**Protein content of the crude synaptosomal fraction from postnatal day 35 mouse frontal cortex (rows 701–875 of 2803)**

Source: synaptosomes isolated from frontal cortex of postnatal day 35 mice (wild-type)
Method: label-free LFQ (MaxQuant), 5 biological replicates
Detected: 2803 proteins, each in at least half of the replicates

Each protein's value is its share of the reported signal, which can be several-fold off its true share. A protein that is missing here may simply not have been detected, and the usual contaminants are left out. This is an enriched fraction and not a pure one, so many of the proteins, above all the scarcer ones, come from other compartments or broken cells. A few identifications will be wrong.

rank	symbol	protein id	name	share (%)	known location
701	Pin1	Q9QUR7	Peptidyl-prolyl cis-trans isomerase NIMA-interacting 1	0.023	nucleus and cytoplasm
702	Agap2	Q3UHD9	Arf-GAP with GTPase, ANK repeat and PH domain-containing protein 2	0.023	cytoplasm and nucleus
703	Hspa4l	P48722	Heat shock 70 kDa protein 4L	0.023	cytoplasm and nucleus
704	Rpl13a	P19253	Large ribosomal subunit protein uL13	0.023	cytoplasm
705	Rpl24	Q8BP67	Large ribosomal subunit protein eL24	0.022	cytoplasm
706	Dmtn	Q9WV69	Dematin	0.022	cytoplasm and cytosol
707	Gnas	P63094	Guanine nucleotide-binding protein G(s) subunit alpha isoforms short	0.022	cell membrane
708	Rab5b	P61021	Ras-related protein Rab-5B	0.022	cell membrane and early endosome membrane
709	Slc30a3	P97441	Probable proton-coupled zinc antiporter SLC30A3	0.022	cytoplasmic vesicle and secretory vesicle
710	Grin2b	Q01097	Glutamate receptor ionotropic, NMDA 2B	0.022	cell membrane and postsynaptic cell membrane
711	Aldh1l1	Q8R0Y6	Cytosolic 10-formyltetrahydrofolate dehydrogenase	0.022	cytoplasm and cytosol
712	Hapln1	Q9QUP5	Hyaluronan and proteoglycan link protein 1	0.022	secreted and extracellular space
713	Lin7a	Q8JZS0	Protein lin-7 homolog A	0.022	cell membrane and basolateral cell membrane
714	Arpp19	P56212	cAMP-regulated phosphoprotein 19	0.022	cytoplasm
715	Naxe	Q8K4Z3	NAD(P)H-hydrate epimerase	0.022	mitochondrion and secreted
716	Add3	Q9QYB5	Gamma-adducin	0.022	cytoplasm and cytoskeleton
717	Snph	Q80U23	Syntaphilin	0.022	membrane and synapse
718	Psmb1	O09061	Proteasome subunit beta type-1	0.022	cytoplasm and nucleus
719	Septin2	P42208	Septin-2	0.022	cytoplasm and cytoskeleton
720	Txnl1	Q8CDN6	Thioredoxin-like protein 1	0.022	cytoplasm and nucleus
721	Naca	P70670	Nascent polypeptide-associated complex subunit alpha, muscle-specific form	0.022	cytoplasm and nucleus
722	Gdap1l1	Q8VE33	Ganglioside-induced differentiation-associated protein 1-like 1	0.022	
723	Dnm3	Q8BZ98	Dynamin-3	0.022	cytoplasm and cytoskeleton
724	Mtch1	Q791T5	Mitochondrial carrier homolog 1	0.021	mitochondrion
725	P4hb	P09103	Protein disulfide-isomerase	0.021	endoplasmic reticulum and melanosome
726	Adh5	P28474	Alcohol dehydrogenase class-3	0.021	cytoplasm
727	Gng3	P63216	Guanine nucleotide-binding protein G(I)/G(S)/G(O) subunit gamma-3	0.021	cell membrane
728	Aifm1	Q9Z0X1	Apoptosis-inducing factor 1, mitochondrial	0.021	mitochondrion and cytoplasm
729	Hsd17b12	O70503	Very-long-chain 3-oxoacyl-CoA reductase	0.021	endoplasmic reticulum
730	Psmb6	Q60692	Proteasome subunit beta type-6	0.021	cytoplasm and nucleus
731	Ranbp1	P34022	Ran-specific GTPase-activating protein	0.021	
732	Ppib	P24369	Peptidyl-prolyl cis-trans isomerase B	0.021	endoplasmic reticulum and melanosome
733	Git1	Q68FF6	ARF GTPase-activating protein GIT1	0.021	cytoplasm and presynapse
734	Iqsec1	Q8R0S2	IQ motif and SEC7 domain-containing protein 1	0.021	cytoplasm and nucleus
735	Tnik	P83510	Traf2 and NCK-interacting protein kinase	0.021	nucleus and cytoplasm
736	Pdxp	P60487	Chronophin	0.021	cytoplasm and cytosol
737	Cmpk1	Q9DBP5	UMP-CMP kinase	0.021	nucleus and cytoplasm
738	Slc17a6	Q8BLE7	Vesicular glutamate transporter 2	0.021	cytoplasmic vesicle and secretory vesicle
739	Rab6a	P35279	Ras-related protein Rab-6A	0.021	Golgi and cytoplasmic vesicle
740	Ubfd1	Q78JW9	Ubiquitin domain-containing protein UBFD1	0.021	
741	Rps6	P62754	Small ribosomal subunit protein eS6	0.021	cytoplasm and nucleus
742	Ncald	Q91X97	Neurocalcin-delta	0.021	
743	Nlgn3	Q8BYM5	Neuroligin-3	0.021	cell membrane and synapse
744	Rplp1	P47955	Large ribosomal subunit protein P1	0.021	
745	Rgs7	O54829	Regulator of G-protein signaling 7	0.021	cytoplasm and cytosol
746	Cyb5a	P56395	Cytochrome b5	0.021	endoplasmic reticulum and microsome membrane
747	Ndufb6	Q3UIU2	NADH dehydrogenase [ubiquinone] 1 beta subcomplex subunit 6	0.021	mitochondrion
748	Rgs7bp	Q8BQP9	Regulator of G-protein signaling 7-binding protein	0.021	nucleus and cytoplasm
749	Tollip	Q9QZ06	Toll-interacting protein	0.021	cytoplasm and endosome
750	Ndufc2	Q9CQ54	NADH dehydrogenase [ubiquinone] 1 subunit C2	0.021	mitochondrion
751	Tpp2	Q64514	Tripeptidyl-peptidase 2	0.021	cytoplasm and nucleus
752	Arhgap1	Q5FWK3	Rho GTPase-activating protein 1	0.021	cytoplasm
753	Ykt6	Q9CQW1	Synaptobrevin homolog YKT6	0.021	cytoplasm and cytosol
754	Nrxn1	Q9CS84	Neurexin-1	0.021	presynaptic cell membrane
755	Shank3	Q4ACU6	SH3 and multiple ankyrin repeat domains protein 3	0.02	cytoplasm and synapse
756	Ipo5	Q8BKC5	Importin-5	0.02	cytoplasm and nucleus
757	Alg2	Q9DBE8	Alpha-1,3/1,6-mannosyltransferase ALG2	0.02	endoplasmic reticulum
758	Erp29	P57759	Endoplasmic reticulum resident protein 29	0.02	endoplasmic reticulum and melanosome
759	Lrrfip1	E9Q9T1	Leucine rich repeat (in FLII) interacting protein 1	0.02	
760	Hyou1	Q9JKR6	Hypoxia up-regulated protein 1	0.02	endoplasmic reticulum
761	Rps13	P62301	Small ribosomal subunit protein uS15	0.02	cytoplasm and nucleus
762	Gabra1	P62812	Gamma-aminobutyric acid receptor subunit alpha-1	0.02	postsynaptic cell membrane and cell membrane
763	Akr1b1	P45376	Aldo-keto reductase family 1 member B1	0.02	cytoplasm
764	Flot2	Q60634	Flotillin-2	0.02	cell membrane and membrane
765	Caskin1	Q6P9K8	Caskin-1	0.02	cytoplasm
766	Lancl1	O89112	Glutathione S-transferase LANCL1	0.02	cytoplasm and cell membrane
767	Glod4	Q9CPV4	Glyoxalase domain-containing protein 4	0.02	mitochondrion
768	Plpp3	Q99JY8	Phospholipid phosphatase 3	0.02	cell membrane and basolateral cell membrane
769	Snd1	Q78PY7	Staphylococcal nuclease domain-containing protein 1	0.02	cytoplasm and nucleus
770	Hagh	Q99KB8	Hydroxyacylglutathione hydrolase, mitochondrial	0.02	mitochondrion and cytoplasm
771	Atcay	Q8BHE3	Caytaxin	0.02	cell projection and axon
772	Acad9	Q8JZN5	Complex I assembly factor ACAD9, mitochondrial	0.02	mitochondrion
773	Anp32a	O35381	Acidic leucine-rich nuclear phosphoprotein 32 family member A	0.02	nucleus and cytoplasm
774	Ndufb8	Q9D6J5	NADH dehydrogenase [ubiquinone] 1 beta subcomplex subunit 8, mitochondrial	0.02	mitochondrion
775	Lrrc7	Q80TE7	Leucine-rich repeat-containing protein 7	0.02	cytoplasm and postsynaptic density
776	Eif4b	Q8BGD9	Eukaryotic translation initiation factor 4B	0.02	
777	Idh2	P54071	Isocitrate dehydrogenase [NADP], mitochondrial	0.02	mitochondrion
778	Syncrip	Q7TMK9	Heterogeneous nuclear ribonucleoprotein Q	0.02	nucleus and nucleoplasm
779	Cacng8	Q8VHW2	Voltage-dependent calcium channel gamma-8 subunit	0.02	cell membrane and postsynaptic density membrane
780	Myh14	Q6URW6	Myosin-14	0.02	
781	Nln	Q91YP2	Neurolysin, mitochondrial	0.02	mitochondrion and cytoplasm
782	Me1	P06801	NADP-dependent malic enzyme	0.019	cytoplasm
783	Tomm40	Q9QYA2	Mitochondrial import receptor subunit TOM40 homolog	0.019	mitochondrion
784	App	P12023	Amyloid-beta precursor protein	0.019	cell membrane and membrane
785	Ehd3	Q9QXY6	EH domain-containing protein 3	0.019	recycling endosome membrane and cell membrane
786	Rab18	P35293	Ras-related protein Rab-18	0.019	endoplasmic reticulum and Golgi
787	Aldh6a1	Q9EQ20	Methylmalonate-semialdehyde/malonate-semialdehyde dehydrogenase [acylating], mitochondrial	0.019	mitochondrion
788	Prxl2a	Q9CYH2	Peroxiredoxin-like 2A	0.019	cytoplasm and secreted
789	Kif21a	Q9QXL2	Kinesin-like protein KIF21A	0.019	cytoplasm and cytoskeleton
790	Rpl32	P62911	Large ribosomal subunit protein eL32	0.019	cytoplasm
791	Atl1	Q8BH66	Atlastin-1	0.019	endoplasmic reticulum and Golgi
792	Src	P05480	Proto-oncogene tyrosine-protein kinase Src	0.019	cell membrane and mitochondrion
793	Ak3	Q9WTP7	GTP:AMP phosphotransferase AK3, mitochondrial	0.019	mitochondrion
794	Lrrc59	Q922Q8	Leucine-rich repeat-containing protein 59	0.019	microsome membrane and endoplasmic reticulum
795	Grin1	P35438	Glutamate receptor ionotropic, NMDA 1	0.019	cell membrane and postsynaptic cell membrane
796	Dbnl	Q62418	Drebrin-like protein	0.019	cytoplasm and cytoskeleton
797	Dync1li1	Q8R1Q8	Cytoplasmic dynein 1 light intermediate chain 1	0.019	cytoplasm and chromosome
798	Ubqln2	Q9QZM0	Ubiquilin-2	0.019	cytoplasm and nucleus
799	Etfb	Q9DCW4	Electron transfer flavoprotein subunit beta	0.019	mitochondrion
800	Caprin1	Q60865	Caprin-1	0.019	cytoplasm and cytoplasmic ribonucleoprotein granule
801	Them4	Q3UUI3	Acyl-coenzyme A thioesterase THEM4	0.019	cell membrane and cell projection
802	Wdr37	Q8CBE3	WD repeat-containing protein 37	0.019	cytoplasm and nucleus
803	Srr	Q9QZX7	Serine racemase	0.019	
804	Rps21	Q9CQR2	Small ribosomal subunit protein eS21	0.019	cytoplasm and cytosol
805	Prkar2a	P12367	cAMP-dependent protein kinase type II-alpha regulatory subunit	0.019	cytoplasm and cell membrane
806	Dnaja2	Q9QYJ0	DnaJ homolog subfamily A member 2	0.019	membrane
807	Hdhd2	Q3UGR5	Haloacid dehalogenase-like hydrolase domain-containing protein 2	0.019	
808	Dlgap3	Q6PFD5	Disks large-associated protein 3	0.019	cell membrane and postsynaptic density
809	Gad2	P48320	Glutamate decarboxylase 2	0.019	cytoplasm and cytosol
810	Mff	Q6PCP5	Mitochondrial fission factor	0.019	mitochondrion and peroxisome
811	Epdr1	Q99M71	Mammalian ependymin-related protein 1	0.019	lysosome and secreted
812	Cst3	P21460	Cystatin-C	0.019	secreted
813	Prkce	P16054	Protein kinase C epsilon type	0.019	cytoplasm and cytoskeleton
814	Acat2	Q8CAY6	Acetyl-CoA acetyltransferase, cytosolic	0.018	cytoplasm and cytosol
815	Tmed9	Q99KF1	Transmembrane emp24 domain-containing protein 9	0.018	endoplasmic reticulum and Golgi
816	Ivd	Q9JHI5	Isovaleryl-CoA dehydrogenase, mitochondrial	0.018	mitochondrion
817	Ncan	P55066	Neurocan core protein	0.018	secreted
818	Smpd3	Q9JJY3	Sphingomyelin phosphodiesterase 3	0.018	Golgi and cell membrane
819	Cadm1	Q8R5M8	Cell adhesion molecule 1	0.018	cell membrane and synaptic cell membrane
820	Vps29	Q9QZ88	Vacuolar protein sorting-associated protein 29	0.018	cytoplasm and membrane
821	Atp6v1f	Q9D1K2	V-type proton ATPase subunit F	0.018	cytoplasmic vesicle and secretory vesicle
822	Ola1	Q9CZ30	Obg-like ATPase 1	0.018	cytoplasm and nucleus
823	Kctd16	Q5DTY9	BTB/POZ domain-containing protein KCTD16	0.018	presynaptic cell membrane and postsynaptic cell membrane
824	Vamp1	Q62442	Vesicle-associated membrane protein 1	0.018	cytoplasmic vesicle and secretory vesicle
825	Purg	Q8R4E6	Purine-rich element-binding protein gamma	0.018	nucleus
826	Tfg	Q9Z1A1	TFG protein	0.018	
827	Ahcy	P50247	Adenosylhomocysteinase	0.018	cytoplasm and melanosome
828	Ddost	O54734	Dolichyl-diphosphooligosaccharide--protein glycosyltransferase 48 kDa subunit	0.018	endoplasmic reticulum
829	Septin9	Q80UG5	Septin-9	0.018	cytoplasm and cytoskeleton
830	Bcas1	Q80YN3	Breast carcinoma-amplified sequence 1 homolog	0.018	cytoplasm
831	Serbp1	Q9CY58	SERPINE1 mRNA-binding protein 1	0.018	cytoplasm and nucleus
832	Timm50	Q9D880	Mitochondrial import inner membrane translocase subunit TIM50	0.018	mitochondrion
833	Prkca	P20444	Protein kinase C alpha type	0.018	cytoplasm and cell membrane
834	Csnk2b	P67871	Casein kinase II subunit beta	0.018	nucleus
835	Lonp1	Q8CGK3	Lon protease homolog, mitochondrial	0.018	mitochondrion
836	Hpca	P84075	Neuron-specific calcium-binding protein hippocalcin	0.018	cytoplasm and cytosol
837	Aldh7a1	Q9DBF1	Alpha-aminoadipic semialdehyde dehydrogenase	0.018	cytoplasm and cytosol
838	Rpl10/Rpl10l	Q6ZWV3	Large ribosomal subunit protein uL16	0.018	cytoplasm
839	Ppme1	Q8BVQ5	Protein phosphatase methylesterase 1	0.018	
840	Ociad2	Q9D8W7	OCIA domain-containing protein 2	0.018	endosome and mitochondrion
841	Tom1l2	Q5SRX1	TOM1-like protein 2	0.018	
842	Rps9	Q6ZWN5	Small ribosomal subunit protein uS4	0.018	cytoplasm and nucleus
843	Gphn	Q8BUV3	Gephyrin	0.018	postsynaptic cell membrane and cell membrane
844	Iars2	Q8BIJ6	Isoleucine--tRNA ligase, mitochondrial	0.018	mitochondrion
845	Btbd17	Q9DB72	BTB/POZ domain-containing protein 17	0.018	secreted
846	Glo1	Q9CPU0	Lactoylglutathione lyase	0.018	
847	Adcy5	P84309	Adenylate cyclase type 5	0.018	cell membrane and cell projection
848	Ppa1	Q9D819	Inorganic pyrophosphatase	0.018	cytoplasm
849	Maob	Q8BW75	Amine oxidase [flavin-containing] B	0.018	mitochondrion
850	Rps5	P97461	Small ribosomal subunit protein uS7	0.018	cytoplasm and nucleus
851	Aldh1b1	Q9CZS1	Aldehyde dehydrogenase X, mitochondrial	0.018	mitochondrion
852	Uqcrq	Q9CQ69	Cytochrome b-c1 complex subunit 8	0.017	mitochondrion
853	Pip4k2b	Q80XI4	Phosphatidylinositol 5-phosphate 4-kinase type-2 beta	0.017	endoplasmic reticulum and cell membrane
854	Fkbp2	P45878	Peptidyl-prolyl cis-trans isomerase FKBP2	0.017	endoplasmic reticulum
855	Reep2	Q8VCD6	Receptor expression-enhancing protein 2	0.017	membrane
856	Arl6ip5	Q8R5J9	PRA1 family protein 3	0.017	endoplasmic reticulum and cell membrane
857	Erlin2	Q8BFZ9	Erlin-2	0.017	endoplasmic reticulum
858	Itpr1	P11881	Inositol 1,4,5-trisphosphate-gated calcium channel ITPR1	0.017	endoplasmic reticulum and cytoplasmic vesicle
859	Nrn1	Q8CFV4	Neuritin	0.017	cell membrane and synapse
860	Tppp3	Q9CRB6	Tubulin polymerization-promoting protein family member 3	0.017	cytoplasm and cytoskeleton
861	Glrx3	Q9CQM9	Glutaredoxin-3	0.017	cytoplasm and cytosol
862	Tmed10	Q9D1D4	Transmembrane emp24 domain-containing protein 10	0.017	endoplasmic reticulum and Golgi
863	Chmp4b	Q9D8B3	Charged multivesicular body protein 4b	0.017	cytoplasm and cytosol
864	Psmd2	Q8VDM4	26S proteasome non-ATPase regulatory subunit 2	0.017	
865	Tecr	Q9CY27	Very-long-chain enoyl-CoA reductase	0.017	endoplasmic reticulum
866	Snap47	Q8R570	Synaptosomal-associated protein 47	0.017	endomembrane system and cytoplasm
867	Farp1	F8VPU2	FERM, ARHGEF and pleckstrin domain-containing protein 1	0.017	cell membrane and synapse
868	Ap3b2	Q9JME5	AP-3 complex subunit beta-2	0.017	cytoplasmic vesicle and clathrin-coated vesicle membrane
869	Agfg1	Q8K2K6	Arf-GAP domain and FG repeat-containing protein 1	0.017	nucleus and cytoplasmic vesicle
870	Ganab	Q8BHN3	Neutral alpha-glucosidase AB	0.017	endoplasmic reticulum and Golgi
871	Skt	A2AQ25	Sickle tail protein	0.017	cytoplasm and cytoskeleton
872	Nt5dc3	Q3UHB1	5'-nucleotidase domain-containing protein 3	0.017	
873	Mras	O08989	Ras-related protein M-Ras	0.017	cell membrane
874	Gabarapl2	P60521	Gamma-aminobutyric acid receptor-associated protein-like 2	0.017	cytoplasmic vesicle and autophagosome
875	Rpl26	P61255	Large ribosomal subunit protein uL24	0.017	cytoplasm